## Escherichia coli rssA (NTE family protein RssA)

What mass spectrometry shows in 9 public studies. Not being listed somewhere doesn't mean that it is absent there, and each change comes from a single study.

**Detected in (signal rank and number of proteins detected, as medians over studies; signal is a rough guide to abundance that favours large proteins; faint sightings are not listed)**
biofilm	rank 1200 of 2400 (1 study)
cultured cells	rank 1400 of 2300 (7 studies, 790 to 1600)

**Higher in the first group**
soluble fraction of E. coli delta metC cells grown in minimal medium to stationary phase | Resc4 expression vs natural metC expression | 1.7x (n=3)

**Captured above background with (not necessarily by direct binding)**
soluble lysate of Escherichia coli on Ni-NTA columns | Resc4 pull-down vs column without bait | 3.2x (n=2)